## CH73-131E21.2, LUC7 domain-containing protein, Danio rerio [A3KMT0]

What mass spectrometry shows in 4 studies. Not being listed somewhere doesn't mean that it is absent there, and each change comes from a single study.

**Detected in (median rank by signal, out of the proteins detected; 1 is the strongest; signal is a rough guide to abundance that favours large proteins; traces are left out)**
embryo [no. 1900 of 7700 (1 study)]
liver [no. 2600 of 5200 (1 study)]
larval trunk [no. 3600 of 5700 (1 study)]
larva [no. 4100 of 6000 (1 study)]